**Subcellular compartment assignments of budding yeast proteins during DTT-induced ER stress by organellar mapping [1-553 of 2767]**

Saccharomyces cerevisiae cells were treated with dithiothreitol (DTT), a reducing agent that breaks disulfide bonds. This blocks oxidative protein folding in the endoplasmic reticulum and triggers the unfolded protein response. The cells were then lysed mechanically and fractionated by differential centrifugation, and each fraction was measured by label-free mass spectrometry. Proteins were assigned to compartments according to how closely their profiles across the fractions matched those of known organelle markers.

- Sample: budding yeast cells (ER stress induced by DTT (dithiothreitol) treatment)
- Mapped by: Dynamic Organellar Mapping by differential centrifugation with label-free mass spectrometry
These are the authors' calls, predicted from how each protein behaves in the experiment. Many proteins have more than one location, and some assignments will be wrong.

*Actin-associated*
Gene name	Description	Note
ABP1	Actin-binding protein	
ABP140	tRNA(Thr) (cytosine(32)-N(3))-methyltransferase	
ACT1	Actin	
AIM21	Altered inheritance of mitochondria protein 21	
AIM3	Altered inheritance of mitochondria protein 3	UniProt's location: membrane raft
AIP1	Actin-interacting protein 1	
ARC15	Actin-related protein 2/3 complex subunit 5	
ARC18	Actin-related protein 2/3 complex subunit 3	
ARC19	Actin-related protein 2/3 complex subunit 4	
ARC35	Actin-related protein 2/3 complex subunit 2	
ARC40	Actin-related protein 2/3 complex subunit 1	
ARP2	Actin-related protein 2	
ARP3	Actin-related protein 3	
BBC1	Myosin tail region-interacting protein MTI1	
BNI1	Protein BNI1	
BNI5	Bud neck protein 5	
BNR1	BNI1-related protein 1	
BSP1	F-actin capping regulator BSP1	
BUD6	Bud site selection protein 6	
BZZ1	Protein BZZ1	
CAP1	F-actin-capping protein subunit alpha	
CAP2	F-actin-capping protein subunit beta	
COF1	Cofilin	
CRN1	Coronin-like protein	
EDE1	EH domain-containing and endocytosis protein 1	
END3	Actin cytoskeleton-regulatory complex protein END3	
ENT1	Epsin-1	
ENT2	Epsin-2	
ENT4	Epsin-4	
GTS1	Protein GTS1	UniProt's location: nucleus
KEL1	Kelch repeat-containing protein 1	
LAS17	Proline-rich protein LAS17	
MLC1	Myosin light chain 1	UniProt's location: bud neck and bud tip
MYO1	Myosin-1	
MYO2	Myosin-2	UniProt's location: bud neck and bud tip
MYO3	Myosin-3	
MYO4	Myosin-4	UniProt's location: bud
MYO5	Myosin-5	
PAL1	Protein PAL1	UniProt's location: cell membrane
PAN1	Actin cytoskeleton-regulatory complex protein PAN1	
PEA2	Protein PEA2	
PRK1	Actin-regulating kinase PRK1	
RVS161	Reduced viability upon starvation protein 161	
RVS167	Reduced viability upon starvation protein 167	
SAC6	Fimbrin	
SHE3	SWI5-dependent HO expression protein 3	UniProt's location: endoplasmic reticulum
SLA1	Actin cytoskeleton-regulatory complex protein SLA1	
SLA2	Protein SLA2	
SMY1	Kinesin-related protein SMY1	
SPA2	Protein SPA2	UniProt's location: cell tip
SRV2	Adenylyl cyclase-associated protein	
SYP1	Suppressor of yeast profilin deletion	UniProt's location: bud neck
TPM1	Tropomyosin-1	
TWF1	Twinfilin-1	
VRP1	Verprolin	
YSC84	Protein YSC84	

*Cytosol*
Gene	Description	Note
AAD16	Putative aryl-alcohol dehydrogenase AAD16	
AAH1	Adenine deaminase	
AAP1	Alanine/arginine aminopeptidase	
AAT2	Aspartate aminotransferase, cytoplasmic	
ABZ1	Aminodeoxychorismate synthase	
ACB1	Acyl-CoA-binding protein	
ACC1	Acetyl-CoA carboxylase	
ACE2	Metallothionein expression activator	UniProt's location: nucleus
ACK1	Activator of C kinase protein 1	
ADD37	Alpha1-proteinase inhibitor-degradation deficient protein 37	
ADE1	Phosphoribosylaminoimidazole-succinocarboxamide synthase	
ADE12	Adenylosuccinate synthetase	
ADE16	Bifunctional purine biosynthesis protein ADE16	
ADE17	Bifunctional purine biosynthesis protein ADE17	
ADE2	Phosphoribosylaminoimidazole carboxylase	
ADE4	Amidophosphoribosyltransferase	
ADE57	Bifunctional purine biosynthetic protein ADE5,7	
ADE6	Phosphoribosylformylglycinamidine synthase	
ADE8	Phosphoribosylglycinamide formyltransferase	
ADH1	Alcohol dehydrogenase 1	
ADH5	Alcohol dehydrogenase 5	
ADH6	NADP-dependent alcohol dehydrogenase 6	
ADK1	Adenylate kinase	
ADO1	Adenosine kinase	
ADR1	Regulatory protein ADR1	UniProt's location: nucleus
AFG2	ATPase family gene 2 protein	
AFI1	ARF3-interacting protein 1	
AGE1	ADP-ribosylation factor GTPase-activating protein effector protein 1	
AHA1	Hsp90 co-chaperone AHA1	
AHP1	Peroxiredoxin AHP1	
AIM2	Protein AIM2	
AIM29	Altered inheritance rate of mitochondria protein 29	
AKL1	Serine/threonine-protein kinase AKL1	
ALD2	Aldehyde dehydrogenase [NAD(P)+] 1	
ALD3	Aldehyde dehydrogenase [NAD(P)+] 2	
ALD6	Magnesium-activated aldehyde dehydrogenase, cytosolic	
ALK1	Serine/threonine-protein kinase Haspin homolog ALK1	
ALY1	Arrestin-related trafficking adapter 6	
ALY2	Arrestin-related trafficking adapter 3	
AMD1	AMP deaminase	
APA1	Protein APA1	
APA2	Diadenosine 5',5'''-P1,P4-tetraphosphate phosphorylase 2	
APD1	Actin patches distal protein 1	
APE2	Aminopeptidase 2, mitochondrial	
APT1	Adenine phosphoribosyltransferase 1	
ARA1	D-arabinose dehydrogenase [NAD(P)+] heavy chain	
ARC1	tRNA-aminoacylation cofactor ARC1	
ARD1	N-terminal acetyltransferase A complex catalytic subunit ARD1	
ARG1	Argininosuccinate synthase	
ARG3	Ornithine carbamoyltransferase	
ARG4	Argininosuccinate lyase	
ARI1	NADPH-dependent aldehyde reductase ARI1	
ARO1	Pentafunctional AROM polypeptide	
ARO10	Transaminated amino acid decarboxylase	
ARO4	Phospho-2-dehydro-3-deoxyheptonate aldolase, tyrosine-inhibited	
ARO7	Chorismate mutase	
ARO8	Aromatic/aminoadipate aminotransferase 1	
ARO9	Aromatic amino acid aminotransferase 2	
ARP4	Actin-related protein 4	UniProt's location: nucleus
ART10	Arrestin-related trafficking adapter 10	
ASK10	Activator of SKN7 protein 10	
ASN1	Asparagine synthetase [glutamine-hydrolyzing] 1	
ASN2	Asparagine synthetase [glutamine-hydrolyzing] 2	
ASP1	L-asparaginase 1	
AST2	Protein AST2	
ATG1	Serine/threonine-protein kinase ATG1	
ATG11	Autophagy-related protein 11	UniProt's location: preautophagosomal structure membrane and vacuole
ATG13	Autophagy-related protein 13	
ATG19	Autophagy-related protein 19	UniProt's location: preautophagosomal structure membrane
ATG26	Sterol 3-beta-glucosyltransferase	
AXL1	Putative protease AXL1	UniProt's location: bud neck
BAT2	Branched-chain-amino-acid aminotransferase, cytosolic	
BCK1	Serine/threonine-protein kinase BCK1/SLK1/SSP31	
BDH1	(R,R)-butanediol dehydrogenase	
BEM2	GTPase-activating protein BEM2/IPL2	
BEM3	GTPase-activating protein BEM3	
BEM4	GTPase-GDP dissociation stimulator BEM4	
BMH1	Protein BMH1	
BMH2	Protein BMH2	
BMT6	25S rRNA (uridine(2843)-N(3))-methyltransferase	
BNA1	3-hydroxyanthranilate 3,4-dioxygenase	
BNA2	Indoleamine 2,3-dioxygenase	
BNA5	Kynureninase	
BNA6	Nicotinate-nucleotide pyrophosphorylase [carboxylating]	
BPL1	Biotin--protein ligase	
BRE5	UBP3-associated protein BRE5	
BUD17	Putative pyridoxal kinase BUD17	
BUD2	Inhibitory regulator protein BUD2/CLA2	
BUD27	Bud site selection protein 27	
BUL1	Ubiquitin ligase-binding protein BUL1	
BUL2	Ubiquitin ligase-binding protein BUL2	
CAB1	Pantothenate kinase CAB1	
CAB2	Phosphopantothenate--cysteine ligase CAB2	
CAB3	Coenzyme A biosynthesis protein 3	
CAB4	Phosphopantetheine adenylyltransferase	
CAD1	AP-1-like transcription factor YAP2	
CAF16	CCR4-associated factor 16	
CAF20	Cap-associated protein CAF20	
CAF40	Protein CAF40	
CAK1	Serine/threonine-protein kinase CAK1	
CAM1	Elongation factor 1-gamma 1	
CAR1	Arginase	
CAR2	Ornithine aminotransferase	
CCR4	CCR4-Not complex 3'-5'-exoribonuclease subunit Ccr4	
CCS1	Superoxide dismutase 1 copper chaperone	
CCT2	T-complex protein 1 subunit beta	
CCT3	T-complex protein 1 subunit gamma	
CCT4	T-complex protein 1 subunit delta	
CCT5	T-complex protein 1 subunit epsilon	
CCT6	T-complex protein 1 subunit zeta	
CCT7	T-complex protein 1 subunit eta	
CCT8	T-complex protein 1 subunit theta	
CDC15	Cell division control protein 15	
CDC19	Pyruvate kinase 1	
CDC33	Eukaryotic translation initiation factor 4E	
CDC36	General negative regulator of transcription subunit 2	
CDC37	Hsp90 co-chaperone Cdc37	
CDC39	General negative regulator of transcription subunit 1	
CDC48	Cell division control protein 48	
CDC55	Protein phosphatase PP2A regulatory subunit B	
CDC60	Leucine--tRNA ligase, cytoplasmic	
CEX1	Cytoplasmic export protein 1	
CIT2	Citrate synthase, peroxisomal	
CKI1	Choline kinase	
CLA4	Serine/threonine-protein kinase CLA4	
CLU1	Clustered mitochondria protein 1	
CMD1	Calmodulin	
CMK1	Calcium/calmodulin-dependent protein kinase I	
CMK2	Calcium/calmodulin-dependent protein kinase II	
CMP2	Serine/threonine-protein phosphatase 2B catalytic subunit A2	
CNA1	Serine/threonine-protein phosphatase 2B catalytic subunit A1	
CNB1	Calcineurin subunit B	
CNS1	Hsp70/Hsp90 co-chaperone CNS1	
COS7	Protein COS7	UniProt's location: membrane
CPA1	Carbamoyl phosphate synthase arginine-specific small chain	
CPA2	Carbamoyl phosphate synthase arginine-specific large chain	
CPR1	Peptidyl-prolyl cis-trans isomerase	
CPR6	Peptidyl-prolyl cis-trans isomerase CPR6	
CPR7	Peptidyl-prolyl cis-trans isomerase CYP7	
CTR86	Ataxin-10 homolog	
CTS2	Sporulation-specific chitinase 2	UniProt's location: secreted
CUB1	Cu(2+) suppressing and bleomycin sensitive protein 1	
CUE3	RQC trigger complex subunit CUE3	
CUE5	Ubiquitin-binding protein CUE5	
CUL3	Cullin-3	
CUZ1	CDC48-associated ubiquitin-like/zinc finger protein 1	
CYK3	Cytokinesis protein 3	
CYR1	Adenylate cyclase	
CYS3	Cystathionine gamma-lyase	
CYS4	Cystathionine beta-synthase	
DAK1	Dihydroxyacetone kinase 1	
DBF2	Cell cycle protein kinase DBF2	
DBF20	Serine/threonine-protein kinase DBF20	
DCD1	Deoxycytidylate deaminase	
DCP1	mRNA-decapping enzyme subunit 1	
DCP2	m7GpppN-mRNA hydrolase	
DCS1	m7GpppX diphosphatase	
DDI1	DNA damage-inducible protein 1	
DDP1	Diphosphoinositol polyphosphate phosphohydrolase DDP1	
DDR48	Stress protein DDR48	
DED81	Asparagine--tRNA ligase, cytoplasmic	
DEF1	RNA polymerase II degradation factor 1	
DET1	Broad-range acid phosphatase DET1	
DHH1	ATP-dependent RNA helicase DHH1	
DIA1	Protein DIA1	
DLD3	D-2-hydroxyglutarate--pyruvate transhydrogenase DLD3	
DMA2	E3 ubiquitin-protein ligase DMA2	
DOA1	Protein DOA1	
DOG2	2-deoxyglucose-6-phosphate phosphatase 2	
DOM34	Protein DOM34	
DOS2	Protein DOS2	
DPB4	DNA polymerase epsilon subunit D	UniProt's location: nucleus
DPH1	2-(3-amino-3-carboxypropyl)histidine synthase subunit 1	
DPH2	2-(3-amino-3-carboxypropyl)histidine synthase subunit 2	
DPH5	Diphthine methyl ester synthase	
DPH6	Diphthine--ammonia ligase	
DPS1	Aspartate--tRNA ligase, cytoplasmic	
DRE2	Fe-S cluster assembly protein DRE2	
DSF2	Protein DSF2	
DSK2	Ubiquitin domain-containing protein DSK2	UniProt's location: nucleus
DTD1	D-aminoacyl-tRNA deacylase	
DUF1	DUB-associated factor 1	
DUG1	Cys-Gly metallodipeptidase DUG1	
DUG2	Probable di- and tripeptidase DUG2	
DUR1,2	Urea amidolyase	
DUT1	Deoxyuridine 5'-triphosphate nucleotidohydrolase	
DYN2	Dynein light chain 1, cytoplasmic	
DYS1	Deoxyhypusine synthase	
EAP1	Protein EAP1	
EBS1	Nonsense-mediated mRNA decay factor EBS1	
ECM21	Protein ECM21	
ECM25	Protein ECM25	
ECM32	Putative ATP-dependent RNA helicase ECM32	
ECT1	Ethanolamine-phosphate cytidylyltransferase	
EDC3	Enhancer of mRNA-decapping protein 3	
EFB1	Elongation factor 1-beta	
EFM1	Protein-lysine N-methyltransferase EFM1	
EFM5	Protein-lysine N-methyltransferase EFM5	
EFT1	Elongation factor 2	
EGD1	Nascent polypeptide-associated complex subunit beta-1	
EGD2	Nascent polypeptide-associated complex subunit alpha	
EGH1	Ergosteryl-beta-glucosidase	
ELM1	Serine/threonine-protein kinase ELM1	
ELP2	Elongator complex protein 2	
ELP3	Elongator complex protein 3	
EMI2	Putative glucokinase-2	
EMW1	Essential for maintenance of the cell wall protein 1	
ENO1	Enolase 1	
ENO2	Enolase 2	
ERB1	Ribosome biogenesis protein ERB1	UniProt's location: nucleus and nucleolus
ERG10	Acetyl-CoA acetyltransferase	
ERG12	Mevalonate kinase	
ERG20	Farnesyl pyrophosphate synthase	
ERG8	Phosphomevalonate kinase	
ESL2	EST/SMG-like protein 2	
FAD1	Flavin adenine dinucleotide synthase	
FAP1	FKBP12-associated protein 1	
FAS1	Fatty acid synthase subunit beta	
FAS2	Fatty acid synthase subunit alpha	
FBA1	Fructose-bisphosphate aldolase	
FBP26	Fructose-2,6-bisphosphatase	
FCY1	Cytosine deaminase	
FDC1	Ferulic acid decarboxylase 1	
FES1	Hsp70 nucleotide exchange factor FES1	
FOL2	GTP cyclohydrolase 1	
FOL3	Dihydrofolate synthetase	
FPK1	Flippase kinase 1	
FPR1	FK506-binding protein 1	
FRA1	Putative Xaa-Pro aminopeptidase FRA1	
FRD1	Fumarate reductase 1	
FRK1	Fatty acyl-CoA synthetase and RNA processing-associated kinase 1	
FRS1	Phenylalanine--tRNA ligase beta subunit	
FRS2	Phenylalanine--tRNA ligase alpha subunit	
FSH1	Family of serine hydrolases 1	
FUN12	Eukaryotic translation initiation factor 5B	
FUR1	Uracil phosphoribosyltransferase	
GAD1	Glutamate decarboxylase	
GAL83	SNF1 protein kinase subunit beta-3	
GCD1	Translation initiation factor eIF2B subunit gamma	
GCD11	Eukaryotic translation initiation factor 2 subunit gamma	
GCD2	Translation initiation factor eIF2B subunit delta	
GCD6	Translation initiation factor eIF2B subunit epsilon	
GCD7	Translation initiation factor eIF2B subunit beta	
GCN1	eIF-2-alpha kinase activator GCN1	
GCN2	eIF-2-alpha kinase GCN2	
GCN20	Protein GCN20	
GCN3	Translation initiation factor eIF2B subunit alpha	
GCS1	ADP-ribosylation factor GTPase-activating protein GCS1	
GCY1	Glycerol 2-dehydrogenase (NADP(+))	
GDE1	Glycerophosphocholine phosphodiesterase GDE1	
GDH1	NADP-specific glutamate dehydrogenase 1	
GDH2	NAD-specific glutamate dehydrogenase	
GDI1	Rab GDP-dissociation inhibitor	
GET4	Golgi to ER traffic protein 4	
GFA1	Glutamine--fructose-6-phosphate aminotransferase [isomerizing]	
GFD1	mRNA transport factor GFD1	
GIC2	GTPase-interacting component 2	
GID8	GID complex subunit 8	
GIM3	Prefoldin subunit 4	
GIM4	Prefoldin subunit 2	
GIM5	Prefoldin subunit 5	
GIN4	Serine/threonine-protein kinase GIN4	
GIP3	GLC7-interacting protein 3	
GIP4	GLC7-interacting protein 4	
GIR2	Protein GIR2	
GIS2	Zinc finger protein GIS2	
GLC8	Protein GLC8	
GLK1	Glucokinase-1	
GLN1	Glutamine synthetase	
GLN3	Nitrogen regulatory protein GLN3	UniProt's location: nucleus
GLN4	Glutamine--tRNA ligase	
GLO1	Glyoxalase I	
GLO2	Hydroxyacylglutathione hydrolase, cytoplasmic isozyme	
GLT1	Glutamate synthase [NADH]	
GLY1	Low specificity L-threonine aldolase	
GNA1	Glucosamine 6-phosphate N-acetyltransferase	
GND1	6-phosphogluconate dehydrogenase, decarboxylating 1	
GOR1	Glyoxylate reductase 1	
GPB1	Guanine nucleotide-binding protein subunit beta 1	
GPD2	Glycerol-3-phosphate dehydrogenase [NAD(+)] 2, mitochondrial	
GPM1	Phosphoglycerate mutase 1	
GPM2	Phosphoglycerate mutase 2	
GPM3	Phosphoglycerate mutase 3	
GPP1	Glycerol-1-phosphate phosphohydrolase 1	
GPP2	Glycerol-1-phosphate phosphohydrolase 2	
GRE2	NADPH-dependent methylglyoxal reductase GRE2	
GRE3	NADPH-dependent aldose reductase GRE3	
GRX1	Glutaredoxin-1	
GRX3	Monothiol glutaredoxin-3	
GRX4	Monothiol glutaredoxin-4	
GSH1	Glutamate--cysteine ligase	
GSH2	Glutathione synthetase GSH2	
GSY2	Glycogen [starch] synthase isoform 2	
GUA1	GMP synthase [glutamine-hydrolyzing]	
GUK1	Guanylate kinase	
GUS1	Glutamate--tRNA ligase, cytoplasmic	
GYL1	Probable GTPase-activating protein GYL1	
GYP5	GTPase-activating protein GYP5	
GYP7	GTPase-activating protein GYP7	
HAA1	Transcriptional activator HAA1	UniProt's location: nucleus
HAM1	Inosine triphosphate pyrophosphatase	
HBS1	Elongation factor 1 alpha-like protein	
HCH1	Hsp90 co-chaperone HCH1	
HCR1	Eukaryotic translation initiation factor 3 subunit J	
HCS1	DNA polymerase alpha-associated DNA helicase A	
HEK2	Heterogeneous nuclear rnp K-like protein 2	
HEL2	E3 ubiquitin-protein ligase HEL2	
HEM12	Uroporphyrinogen decarboxylase	
HEM13	Oxygen-dependent coproporphyrinogen-III oxidase	
HEM2	Delta-aminolevulinic acid dehydratase	
HEM3	Porphobilinogen deaminase	
HER1	HMG2-induced ER-remodeling protein 1	
HGH1	Protein HGH1	
HIS1	ATP phosphoribosyltransferase	
HIS2	Histidinol-phosphatase	
HIS4	Histidine biosynthesis trifunctional protein	
HIS5	Histidinol-phosphate aminotransferase	
HIS6	1-(5-phosphoribosyl)-5-[(5-phosphoribosylamino)methylideneamino] imidazole-4-carboxamide isomerase	
HIS7	Imidazole glycerol phosphate synthase hisHF	
HNT1	Adenosine 5'-monophosphoramidase HNT1	
HOG1	Mitogen-activated protein kinase HOG1	
HOM2	Aspartate-semialdehyde dehydrogenase	
HOM3	Aspartokinase	
HOM6	Homoserine dehydrogenase	
HOS3	Histone deacetylase HOS3	UniProt's location: nucleus
HPT1	Hypoxanthine-guanine phosphoribosyltransferase	
HRI1	Protein HRI1	
HRK1	Serine/threonine-protein kinase HRK1	
HRT1	RING-box protein HRT1	
HSC82	ATP-dependent molecular chaperone HSC82	
HSL7	Protein arginine N-methyltransferase HSL7	UniProt's location: bud neck
HSM3	DNA mismatch repair protein HSM3	
HSP104	Heat shock protein 104	
HSP12	12 kDa heat shock protein	
HSP26	Heat shock protein 26	
HSP31	Glutathione-independent glyoxalase HSP31	
HSP42	Heat shock protein 42	
HSP82	ATP-dependent molecular chaperone HSP82	
HUA2	Protein HUA2	
HXK1	Hexokinase-1	
HXK2	Hexokinase-2	
HYM1	Protein HYM1	
HYP2	Eukaryotic translation initiation factor 5A-1	
IDI1	Isopentenyl-diphosphate delta-isomerase	
IGO1	mRNA stability protein IGO1	
IGO2	mRNA stability protein IGO2	
IKI1	Elongator complex protein 5	
IKI3	Elongator complex protein 1	
ILS1	Isoleucine--tRNA ligase, cytoplasmic	
IMD2	Inosine-5'-monophosphate dehydrogenase 2	
IMD3	Inosine-5'-monophosphate dehydrogenase 3	
IMD4	Inosine-5'-monophosphate dehydrogenase 4	
IMH1	Golgin IMH1	
IML2	Inclusion body clearance protein IML2	
INM1	Inositol monophosphatase 1	
INO1	Inositol-3-phosphate synthase	
INP51	Phosphatidylinositol 4,5-bisphosphate 5-phosphatase INP51	
IPP1	Inorganic pyrophosphatase	
IRA1	Inhibitory regulator protein IRA1	
IRC21	Increased recombination centers protein 21	
IRC24	Benzil reductase ((S)-benzoin forming) IRC24	
JJJ1	J protein JJJ1	UniProt's location: nucleus
JLP2	Protein JLP2	
KAP123	Importin subunit beta-4	
KCS1	Inositol hexakisphosphate kinase 1	
KEL3	Kelch repeat-containing protein 3	
KIN1	Serine/threonine protein kinase KIN1	
KIN2	Serine/threonine-protein kinase KIN2	
KRS1	Lysine--tRNA ligase, cytoplasmic	
KSP1	Serine/threonine-protein kinase KSP1	UniProt's location: nucleus
KTI12	Protein KTI12	
LAA2	Clathrin adapter accessory protein LAA2	
LAP2	Leucine aminopeptidase 2	
LDB19	Protein LDB19	
LEC1	PX domain-containing protein LEC1	UniProt's location: endoplasmic reticulum and lipid droplet
LEU1	3-isopropylmalate dehydratase	
LIA1	Deoxyhypusine hydroxylase	
LMO1	ELMO family protein LMO1	
LRG1	Rho-GTPase-activating protein LRG1	
LSB3	LAS seventeen-binding protein 3	
LSG1	Large subunit GTPase 1	
LSM1	LSM1-LSM7 complex subunit LSM1	
LSM12	Protein LSM12	
LSM2	LSM complex subunit LSM2	
LSM3	LSM complex subunit LSM3	
LSM4	LSM complex subunit LSM4	
LSM5	LSM complex subunit LSM5	
LSM6	LSM complex subunit LSM6	
LSO2	Protein LSO2	
LTP1	Low molecular weight phosphotyrosine protein phosphatase	
LYS1	Saccharopine dehydrogenase [NAD(+), L-lysine-forming]	UniProt's location: peroxisome
LYS2	L-2-aminoadipate reductase	
LYS9	Saccharopine dehydrogenase [NADP(+), L-glutamate-forming]	
MAG2	E3 ubiquitin-protein ligase MAG2	
MAK10	N-alpha-acetyltransferase 35, NatC auxiliary subunit	
MAK3	N-alpha-acetyltransferase 30	
MAP1	Methionine aminopeptidase 1	
MAP2	Methionine aminopeptidase 2	
MCA1	Metacaspase-1	
MCK1	Protein kinase MCK1	
MDE1	Methylthioribulose-1-phosphate dehydratase	
MDH2	Malate dehydrogenase, cytoplasmic	
MDM20	N-terminal acetyltransferase B complex subunit MDM20	
MDR1	GTPase-activating protein GYP2	
MDS3	Negative regulator of sporulation MDS3	
MDY2	Ubiquitin-like protein MDY2	
MES1	Methionine--tRNA ligase, cytoplasmic	
MET17	Homocysteine/cysteine synthase	
MET18	DNA repair/transcription protein MET18/MMS19	UniProt's location: nucleus
MET22	3'(2'),5'-bisphosphate nucleotidase	
MET6	5-methyltetrahydropteroyltriglutamate--homocysteine methyltransferase	
MET7	Folylpolyglutamate synthase	
MEU1	S-methyl-5'-thioadenosine phosphorylase	
MHP1	MAP-homologous protein 1	
MKT1	Post-transcriptional regulator MKT1	
MMS2	Ubiquitin-conjugating enzyme variant MMS2	
MOT2	General negative regulator of transcription subunit 4	
MPT5	Suppressor protein MPT5	
MRI1	Methylthioribose-1-phosphate isomerase	
MRN1	RNA-binding protein MRN1	
MRP8	Uncharacterized protein MRP8	
MRS6	Rab proteins geranylgeranyltransferase component A	
MSB1	Morphogenesis-related protein MSB1	
MSN2	Zinc finger protein MSN2	
MTD1	Methylenetetrahydrofolate dehydrogenase [NAD(+)]	
MTR10	mRNA transport regulator MTR10	UniProt's location: nucleus
MTR4	ATP-dependent RNA helicase DOB1	UniProt's location: nucleus
MUK1	Protein MUK1	
MVD1	Diphosphomevalonate decarboxylase	
MXR1	Peptide methionine sulfoxide reductase	
NAB3	Nuclear polyadenylated RNA-binding protein 3	UniProt's location: nucleus and nucleoplasm
NAM7	ATP-dependent helicase NAM7	
NAP1	Nucleosome assembly protein	
NAR1	Cytosolic Fe-S cluster assembly factor NAR1	
NAS2	Probable 26S proteasome regulatory subunit p27	
NAS6	Probable 26S proteasome regulatory subunit p28	
NAT1	N-terminal acetyltransferase A complex subunit NAT1	
NAT3	N-terminal acetyltransferase B complex catalytic subunit NAT3	
NAT5	N-alpha-acetyltransferase NAT5	
NBA1	Protein NBA1	
NBP35	Cytosolic Fe-S cluster assembly factor NBP35	
NCE103	Carbonic anhydrase	
NEW1	[NU+] prion formation protein 1	
NGL2	RNA exonuclease NGL2	
NIP1	Eukaryotic translation initiation factor 3 subunit C	
NIT3	Omega-amidase NIT3	
NMA1	Nicotinamide/nicotinic acid mononucleotide adenylyltransferase 1	
NMA2	Nicotinamide/nicotinic acid mononucleotide adenylyltransferase 2	UniProt's location: nucleus
NMD2	Nonsense-mediated mRNA decay protein 2	
NMD3	60S ribosomal export protein NMD3	
NMD4	Nonsense-mediated decay protein 4	
NMD5	Nonsense-mediated mRNA decay protein 5	
NMT1	Glycylpeptide N-tetradecanoyltransferase	
NNR1	NAD(P)H-hydrate epimerase	
NNR2	ATP-dependent (S)-NAD(P)H-hydrate dehydratase	
NOB1	20S-pre-rRNA D-site endonuclease NOB1	
NOT3	General negative regulator of transcription subunit 3	
NOT5	General negative regulator of transcription subunit 5	
NPA3	GPN-loop GTPase 1	
NRK1	Nicotinamide riboside kinase	
NRP1	Putative RNA-binding protein involved in heterochromatin assembly	UniProt's location: chromosome and nucleus
NSA2	Ribosome biogenesis protein NSA2	UniProt's location: nucleus and nucleolus
NSE5	Non-structural maintenance of chromosome element 5	UniProt's location: nucleus and chromosome
NST1	Stress response protein NST1	
NTH1	Cytosolic neutral trehalase	
OCA1	Putative tyrosine-protein phosphatase OCA1	
OCA4	Protein OCA4	
OCA6	Putative tyrosine-protein phosphatase OCA6	
OLA1	Obg-like ATPase 1	
OPI10	Protein OPI10	
OPY1	Pleckstrin homology domain protein OPY1	
OTU2	OTU domain-containing protein 2	
OXP1	5-oxoprolinase	
OYE2	NADPH dehydrogenase 2	
PAA1	Polyamine N-acetyltransferase 1	
PAB1	Polyadenylate-binding protein, cytoplasmic and nuclear	
PAC1	Nuclear distribution protein PAC1	
PAC10	Prefoldin subunit 3	
PAM1	Protein PAM1	
PAN2	PAN2-PAN3 deadenylation complex catalytic subunit PAN2	
PAN3	PAN2-PAN3 deadenylation complex subunit PAN3	
PAN5	2-dehydropantoate 2-reductase	
PAN6	Pantoate--beta-alanine ligase	
PAR32	Protein PAR32	
PAT1	Deadenylation-dependent mRNA-decapping factor PAT1	
PBA1	Proteasome chaperone 1	
PBI2	Protease B inhibitor 2	
PBP1	PAB1-binding protein 1	
PBP2	PAB1-binding protein 2	UniProt's location: nucleus
PBP4	Protein PBP4	
PBS2	MAP kinase kinase PBS2	
PBY1	Probable tubulin--tyrosine ligase PBY1	
PCM1	Phosphoacetylglucosamine mutase	
PDC1	Pyruvate decarboxylase isozyme 1	
PDH1	Probable 2-methylcitrate dehydratase	
PDR17	Phosphatidylinositol transfer protein PDR17	
PEF1	Peflin	

Known residents fall where expected: the ER chaperone KAR2 (BiP) and the translocon subunit SSS1 in the endoplasmic reticulum, ESCRT components such as SNF7 and DID4 in the endosome, and PEP4 and the V-ATPase subunit VMA4 in the vacuole. Because a protein that relocates under stress takes on a new profile, an assignment here describes the stressed state and can differ from the protein's usual location. Compartments with similar sedimentation behaviour are only partly separated by this method.